== Psme2 (Proteasome activator complex subunit 2), Mus musculus (entries 1 to 220 of 440) ==

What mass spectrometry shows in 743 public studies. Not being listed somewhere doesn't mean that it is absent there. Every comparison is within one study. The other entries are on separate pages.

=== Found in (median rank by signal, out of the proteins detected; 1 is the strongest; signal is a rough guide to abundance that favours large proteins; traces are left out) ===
• spleen T cells | #76 of 3300 (1 study)
• CD4+ T cells | #160 of 6100 (9 studies, middle half 130 to 310)
• activated B cells | #180 of 7800 (2 studies)
• spinal cord macrophages | #200 of 8400 (1 study)
• activated splenocytes | #160 of 5000 (1 study)
• splenic CD4+ T cells | #100 of 1700 (1 study)
• CD8+ T cells | #210 of 6500 (15 studies, middle half 150 to 520)
• MutuDC cells | #210 of 6400 (1 study)
• naive CD8+ T cells | #190 of 4700 (2 studies, 180 to 200)
• naive CD4+ T cells | #160 of 3500 (4 studies, 93 to 480)
• cultured microglia | #270 of 7000 (1 study)
• marginal zone B cells | #240 of 4900 (1 study)
• splenic marginal zone B cells | #240 of 4900 (1 study)
• cytotoxic T cells | #320 of 6600 (5 studies, 300 to 480)
• peritoneal exudate cells | #290 of 4700 (1 study)
• tear fluid | #160 of 1300 (2 studies, 120 to 200)
• activated T cells | #220 of 2300 (1 study)
• Paneth cells | #320 of 4600 (1 study)
• peritoneal mast cells | #330 of 4700 (1 study)
• proximal colon | #390 of 5900 (1 study)
• peripheral nerve | #270 of 2900 (1 study)
• splenic red pulp macrophages | #410 of 6400 (1 study)
• bone marrow inflammatory monocytes | #420 of 6700 (1 study)
• leukemia stem cells | #410 of 6100 (2 studies, 370 to 440)
• fetal liver HSPCs | #320 of 3800 (1 study)
• Hoxb8-derived macrophages | #380 of 5100 (2 studies, 270 to 480)
• small intestine | #380 of 5200 (3 studies, 300 to 770)
• spleen | #430 of 6300 (12 studies, middle half 340 to 570)
• distal colon | #430 of 6000 (1 study)
• γδT17 cells | #430 of 6100 (1 study)
• spleen B cells | #430 of 5900 (2 studies, 400 to 450)
• natural killer cells | #380 of 4600 (2 studies, 150 to 610)
• microglia | #430 of 5600 (10 studies, middle half 330 to 520)
• AML cells | #430 of 5600 (1 study)
• skin fibroblasts | #420 of 5400 (1 study)
• T cells | #420 of 5100 (4 studies, 88 to 490)
• bone marrow monocytes | #380 of 4100 (1 study)
• iKras PDAC cells | #430 of 5100 (1 study)
• Paneth cells (Mus musculus with Salmonella enterica) | #410 of 4600 (1 study)
• thymus | #560 of 7800 (3 studies, 390 to 660)
• bone marrow-derived dendritic cells (Mus musculus with Murine coronavirus) | #320 of 2600 (1 study)
• T-cell blasts | #420 of 4100 (1 study)
• bone marrow-derived macrophages | #390 of 3500 (12 studies, middle half 300 to 640)
• bone marrow-derived dendritic cells | #350 of 2900 (2 studies, 340 to 370)
• alveolar macrophages | #430 of 4000 (1 study)
• peritoneal macrophages | #560 of 6800 (1 study)
• Th17 cells | #470 of 4600 (2 studies, 340 to 590)
• preosteoclasts | #520 of 5600 (1 study)
• mast cells | #580 of 6600 (1 study)
• lung adenocarcinoma cells | #560 of 5500 (1 study)
• glomeruli | #740 of 9700 (1 study)
• monocytic MDSCs | #320 of 1900 (1 study)
• small cell lung cancer cells | #570 of 5700 (1 study)
• pericytes | #530 of 5000 (1 study)
• BV-2 cells | #590 of 6000 (5 studies, 340 to 1200)
• B cells | #540 of 4700 (2 studies, 380 to 690)
• gonadal white adipocytes | #680 of 7600 (1 study)
• pre-B cells | #430 of 3000 (2 studies, 370 to 490)
• Hoxb8-derived neutrophils | #490 of 3900 (1 study)
• middle cerebral artery | #260 of 1100 (1 study)
• adipose tissue | #640 of 6500 (1 study)
• forearm bone | #640 of 6400 (1 study)
• cecum | #530 of 4200 (1 study)
• ileum (Mus musculus with Schistosoma mansoni) | #270 of 1100 (1 study)
• immortalized macrophages | #480 of 3400 (2 studies, 400 to 570)
• ovary | #700 of 6900 (2 studies, 590 to 810)
• Hoxb8 progenitor cells | #580 of 4800 (1 study)
• intestine | #660 of 6000 (4 studies, 240 to 1300)
• spermatogonia | #660 of 5900 (2 studies, 590 to 730)
• hepatocellular carcinoma tumor | #280 of 1100 (1 study)
• back skin | #520 of 3600 (1 study)
• intestinal epithelial cells | #750 of 7300 (1 study)
• epididymal white adipose tissue | #600 of 4600 (4 studies, 470 to 830)
• BMA3.1A7 cells | #660 of 5500 (1 study)
• ileum | #360 of 1600 (3 studies, 220 to 370)
• blood progenitor cells | #820 of 8300 (1 study)
• spermatocytes | #760 of 7000 (1 study)
• pancreatic islets | #690 of 5700 (6 studies, 450 to 1200)
• Th2 cells | #780 of 7200 (2 studies, 270 to 1300)
• paw skin | #770 of 6900 (2 studies, 720 to 810)
• immortalized bone marrow-derived macrophages | #610 of 4400 (5 studies, 360 to 780)
• femur | #730 of 6200 (1 study)
• primary hepatocytes | #650 of 4900 (2 studies, 540 to 760)
• kidney abscess (Mus musculus with Staphylococcus aureus) | #430 of 2100 (1 study)
• LM3 cells | #710 of 5800 (1 study)
• colon epithelial cells | #640 of 4700 (5 studies, 540 to 2400)
• pelvis | #740 of 6100 (1 study)
• abscess interface (Mus musculus with Staphylococcus aureus) | #450 of 2200 (1 study)
• small intestine epithelium | #620 of 4200 (2 studies, 610 to 640)
• granulosa cells | #540 of 3200 (1 study)
• circle of Willis | #610 of 4000 (1 study)
• nucleus pulposus | #630 of 4300 (1 study)
• colon | #570 of 3300 (12 studies, middle half 490 to 760)
• N9 microglia | #790 of 6300 (1 study)
• colon (Mus musculus with Citrobacter rodentium) | #690 of 4700 (1 study)
• hematopoietic progenitor cells | #820 of 6600 (1 study)
• kidney glomerulus | #960 of 8800 (1 study)
• RAW264.7 cells | #640 of 3800 (6 studies, 230 to 1300)
• lung | #730 of 5000 (22 studies, middle half 470 to 980)
• blood basophils | #630 of 3700 (1 study)
• lung tumor | #730 of 5000 (2 studies, 390 to 1100)
• Ba/F3 cells | #730 of 4900 (3 studies, 720 to 840)
• cornea (Mus musculus with Homo sapiens) | #300 of 830 (1 study)
• liver endothelial cells | #670 of 4100 (1 study)
• jejunum | #700 of 4500 (4 studies, 330 to 1200)
• hepatoma cells | #980 of 8600 (1 study)
• calvaria | #710 of 4600 (1 study)
• forepaw | #630 of 3500 (1 study)
• bone marrow pro/pre-B cells | #690 of 4200 (1 study)
• thoracic aorta | #960 of 7900 (1 study)
• sciatic nerve | #800 of 5500 (6 studies, 520 to 1600)
• dorsal root ganglion macrophages | #470 of 1900 (1 study)
• RAW264.7 cells (Mus musculus with Streptococcus suis) | #580 of 2800 (1 study)
• small mesenteric artery | #360 of 1100 (1 study)
• alveolar type 2 cells | #690 of 3700 (1 study)
• liver | #760 of 4500 (89 studies, middle half 630 to 960)
• macrophages | #860 of 5500 (2 studies, 780 to 920)
• bone marrow-derived macrophages (Mus musculus with Mycobacterium avium) | #540 of 2100 (1 study)
• embryonic cerebral cortex | #930 of 6200 (2 studies, 810 to 1000)
• type II pneumocytes | #480 of 1600 (1 study)
• gastric epithelial cells | #780 of 4400 (1 study)
• intestinal organoids | #810 of 4600 (3 studies, 760 to 1500)
• cortical cultures | #620 of 2700 (2 studies, 510 to 730)
• preMegE bone marrow progenitors | #780 of 4200 (1 study)
• right atrium | #900 of 5500 (2 studies, 780 to 1000)
• lymph node T cells | #1000 of 7000 (1 study)
• preCFU-E bone marrow progenitors | #820 of 4400 (1 study)
• cortical cultures (Mus musculus with Human alphaherpesvirus 1) | #800 of 4100 (1 study)
• J774A.1 cells | #970 of 5900 (1 study)
• mammary tumor cells | #660 of 2800 (2 studies, 510 to 820)
• bEnd.3 cells | #920 of 5300 (2 studies, 760 to 1100)
• GT1-7 cells | #770 of 3700 (1 study)
• primary neurons | #1200 of 9200 (1 study)
• right ventricle | #880 of 4800 (4 studies, 770 to 1300)
• cornea | #410 of 1000 (2 studies, 290 to 520)
• CT26 cells | #600 of 2100 (1 study)
• bronchoalveolar lavage fluid | #570 of 1900 (2 studies, 420 to 720)
• hematopoietic stem cells | #510 of 1500 (3 studies, 310 to 840)
• brown adipose tissue | #830 of 3800 (12 studies, middle half 710 to 910)
• blood myeloid cells | #1000 of 6000 (1 study)
• bone marrow stromal cells | #380 of 800 (1 study)
• colonic mucus | #520 of 1500 (1 study)
• lung neutrophils | #870 of 4000 (2 studies, 260 to 1500)
• heart infarct border zone | #750 of 2900 (1 study)
• hepatocytes | #880 of 3900 (5 studies, 410 to 1900)
• Y1 cells | #820 of 3400 (1 study)
• synovial fluid | #620 of 2000 (1 study)
• reprogrammed hepatocytes | #870 of 3800 (1 study)
• lung fibroblasts | #1200 of 7100 (1 study)
• aorta | #850 of 3600 (5 studies, 330 to 1500)
• MEF cells | #1000 of 5100 (1 study)
• left atrium | #1000 of 5300 (2 studies, 930 to 1200)
• bone marrow | #970 of 4400 (4 studies, 690 to 1700)
• skin | #750 of 2600 (4 studies, 490 to 1000)
• calvarial osteoblasts | #1000 of 4800 (1 study)
• podocytes | #1100 of 5500 (2 studies, 880 to 1300)
• ascites | #570 of 1500 (2 studies, 500 to 650)
• osteoclasts | #890 of 3400 (1 study)
• MH22a cells | #1200 of 6300 (1 study)
• bone marrow neutrophils | #980 of 4000 (3 studies, 330 to 1300)
• testis | #1100 of 5500 (8 studies, middle half 850 to 1400)
• cecal submucosal edema | #700 of 2100 (1 study)
• sublingual gland | #990 of 3900 (1 study)
• Neuro-2a cells | #1200 of 5200 (4 studies, 990 to 1900)
• liver sinusoidal endothelial cells | #1300 of 6500 (1 study)
• left ventricle | #1100 of 4700 (6 studies, 840 to 1400)
• prostate | #900 of 3100 (2 studies, 870 to 920)
• Pfa1 embryonic fibroblasts | #710 of 1900 (1 study)
• intestinal crypts | #990 of 3800 (2 studies, 410 to 1600)
• brain endothelial cells | #990 of 3700 (6 studies, 510 to 1800)
• activated CD4+ T cells | #1100 of 4600 (2 studies, 410 to 1800)
• stomach | #1500 of 7700 (3 studies, 1000 to 2700)
• embryo head | #1400 of 7400 (1 study)
• intestinal dendritic cells | #400 of 580 (1 study)
• glomerulus | #1100 of 4200 (5 studies, 970 to 2000)
• cortical neurons (Mus musculus with West Nile virus) | #1200 of 4800 (1 study)
• Hepa 1-6 cells | #1300 of 6100 (2 studies, 870 to 1800)
• mIMCD-3 cells | #1200 of 5100 (2 studies, 1100 to 1300)
• saliva | #890 of 2700 (1 study)
• dorsal root ganglion | #1500 of 7900 (3 studies, 1500 to 2700)
• heart left ventricle | #1100 of 4200 (5 studies, 790 to 1800)
• EpH4 cells | #730 of 1800 (1 study)
• C2C12 myotubes | #1100 of 3700 (4 studies, 670 to 2300)
• kidney (Mus musculus with Mouse kidney parvovirus) | #800 of 2100 (1 study)
• embryonic fibroblasts | #1300 of 5500 (25 studies, middle half 970 to 1400)
• cortico-hippocampal neurons | #1100 of 3800 (1 study)
• fibroblasts | #1400 of 6400 (2 studies, 780 to 2000)
• subcutaneous adipose tissue | #1400 of 6200 (2 studies, 1300 to 1500)
• pancreatic epithelial cells | #1300 of 5400 (1 study)
• colon enterocytes | #690 of 1500 (1 study)
• cardiomyocytes | #1300 of 5500 (3 studies, 550 to 2000)
• olfactory bulb | #1200 of 4800 (2 studies, 1000 to 1500)
• reticulocytes | #810 of 2000 (1 study)
• NSC-34 cells | #1400 of 6300 (1 study)
• tibialis anterior muscle | #790 of 1900 (3 studies, 560 to 1600)
• colon epithelium (Mus musculus with Citrobacter rodentium) | #1500 of 6300 (1 study)
• kidney | #1400 of 5200 (23 studies, middle half 1100 to 1800)
• submandibular gland | #1200 of 3900 (1 study)
• RIL-175 cells | #820 of 1900 (1 study)
• tendon | #1100 of 3600 (1 study)
• AML12 cells | #1400 of 5600 (2 studies, 1100 to 1700)
• IMG microglial cells | #1700 of 7700 (2 studies, 1400 to 1900)
• muscle-tendon junction | #1100 of 3400 (1 study)
• heart | #1200 of 3800 (32 studies, middle half 980 to 1400)
• neural progenitor cells | #940 of 2400 (3 studies, 660 to 1800)
• LSK hematopoietic stem and progenitor cells | #750 of 1500 (1 study)
• Hoxb8-FL cells | #1000 of 2600 (1 study)
• cardiac outflow tract | #1600 of 6200 (1 study)
• forebrain | #1700 of 7600 (1 study)
• soleus muscle | #1300 of 4500 (6 studies, 840 to 2300)
• pluripotent stem cells | #1700 of 7000 (1 study)
• blood plasma | #870 of 1900 (2 studies, 840 to 900)
• kidney tubules | #1600 of 6100 (2 studies, 1400 to 1700)
• neural stem cells | #1300 of 4000 (3 studies, 1200 to 2000)
• glomerular endothelial cells | #1300 of 4000 (1 study)
• colon crypt stem cells | #810 of 1600 (1 study)
• pancreas | #1700 of 7000 (3 studies, 1100 to 1900)
• mini-oocytes | #1600 of 6000 (1 study)
• cardiac endothelial cells | #950 of 2100 (1 study)
• lens | #1200 of 3100 (2 studies, 1100 to 1200)